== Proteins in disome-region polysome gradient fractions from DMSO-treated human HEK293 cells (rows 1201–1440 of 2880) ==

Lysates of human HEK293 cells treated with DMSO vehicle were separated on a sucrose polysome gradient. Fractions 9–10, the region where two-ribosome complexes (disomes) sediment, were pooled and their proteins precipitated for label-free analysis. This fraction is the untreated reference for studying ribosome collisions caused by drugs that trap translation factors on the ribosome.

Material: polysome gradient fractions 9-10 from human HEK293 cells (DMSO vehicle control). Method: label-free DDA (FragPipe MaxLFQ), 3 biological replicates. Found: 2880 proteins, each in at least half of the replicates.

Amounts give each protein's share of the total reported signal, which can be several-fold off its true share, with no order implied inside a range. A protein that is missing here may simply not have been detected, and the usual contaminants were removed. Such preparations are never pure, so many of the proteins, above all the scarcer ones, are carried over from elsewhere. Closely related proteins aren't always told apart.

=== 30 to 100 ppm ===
* ACAD9
* ACOT8
* ACSL3
* ACTR8
* AFG2A
* AFG2B
* AFG3L2
* ANKLE2
* AP3S1
* ARFGEF2
* ATM
* ATP2B1
* ATP5PB
* ATP6V0C
* ATP9A
* ATXN7L3B
* AURKB
* B3GALT6
* BAZ2A
* BLMH
* BSG
* BUB3
* CAMK2D
* CAP1
* CAPRIN1
* CAPZB
* CASC3
* CCDC138
* CDC16
* CDS2
* CEP44
* CGNL1
* CHPT1
* CLK3
* CNP
* COG1
* COQ8B
* CPNE3
* CPSF1
* CTSA
* CYB5R3
* DCDC1
* DCTN2
* DDX10
* DDX56
* DDX6
* DHX29
* DMAP1
* DNAJB12
* DNAJC10
* DNAJC16
* DNTTIP2
* ECHS1
* ECI1
* EHD3
* EIF2D
* ELOC
* ERCC2
* ERCC6L
* ETFA
* FADS1
* FADS2
* FAM91A1
* FASTKD1
* FBXL18
* FLII
* FMNL3
* GAK
* GART
* GEMIN8
* GNB1
* GPS1
* GTF2H2
* GTPBP6
* GUF1
* H3-3A
* HACD2
* HADHB
* HASPIN
* HINT1
* HIP1R
* HJURP
* HK1
* HNRNPL
* HSD17B11
* HSDL1
* HSPH1
* IFRD1
* IFT122
* INTS13
* INTS2
* IQGAP2
* ITPR1
* ITPR3
* KIF20A
* KPNA1
* LAMTOR1
* LAMTOR5
* LARP4B
* LPGAT1
* LRRC59
* MACO1
* MAGOHB
* MAPRE1
* MBD3
* MBOAT7
* MCM3AP
* MED12
* MED16
* MED23
* MELK
* MPV17
* MRPL50
* MRPL54
* MRPS26
* MRPS7
* MSTO1
* MTG1
* MTX1
* MYO9B
* NAA10
* NAA15
* NAP1L4
* NAT10
* NCDN
* NDUFA6
* NDUFB11
* NDUFB9
* NME2
* NOLC1
* NOMO3
* NR2F1
* NSUN5
* NUB1
* NUBP2
* NUP155
* NUP43
* NUS1
* NXT1
* NXT2
* PBDC1
* PDIA3
* PDIA4
* PEBP1
* PHKA2
* PIK3C2A
* PIK3R2
* PISD
* POLD1
* POLR1C
* POLR3A
* PPA1
* PPP1CC
* PPP2CA
* PPP6C
* PPT1
* PRDX4
* PRIM1
* PRKAB1
* PSMB5
* PSMD7
* PTCD1
* PWWP2A
* RAD23B
* RBM19
* RBM22
* RFT1
* RHOA
* RIC8A
* RICTOR
* RIMOC1
* RINT1
* RPAP2
* RPL26L1
* RPS6KB2
* RRM2
* RRP15
* RSBN1
* RSBN1L
* RTN3
* SAMHD1
* SDF2L1
* SEC24B
* SF3B4
* SFXN2
* SLIT2
* SMARCD1
* SNRPGP15
* SNTB2
* SNW1
* SRBD1
* SRCAP
* SSR4
* SSX2IP
* STT3A
* SUCLG1
* TADA1
* TARS3
* TFB1M
* TFB2M
* TFIP11
* THADA
* THAP11
* THUMPD3
* TIMELESS
* TMEM126A
* TMEM201
* TNPO1
* TOR1AIP1
* TRMT1L
* TSC1
* TUBGCP4
* TUFM
* UBE4B
* USP30
* UTP15
* VAPB
* VARS1
* VKORC1L1
* VPS35L
* VPS50
* VRK2
* WAPL
* WBP11
* WDFY3
* WDR11
* WDR5
* WDR7
* WIZ
* XPO6
* YARS2
* YTHDC2
* YTHDF1
* YWHAG
* YWHAQ
* ZBTB11
* ZC3H3
* ZNF644
* ZWILCH
* ZZEF1